LGALS3 – Galectin in Chlorocebus sabaeus

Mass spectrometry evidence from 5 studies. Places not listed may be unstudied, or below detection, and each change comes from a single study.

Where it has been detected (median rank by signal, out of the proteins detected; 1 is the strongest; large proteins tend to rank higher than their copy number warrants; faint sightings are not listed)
- Vero E6 cells (Chlorocebus sabaeus with Severe acute respiratory syndrome coronavirus 2): no. 430 of 3400 (4 studies, 150 to 3600)
- COS-7 cells: no. 1000 of 7900 (1 study)
- Vero E6 cells: no. 3500 of 6100 (1 study)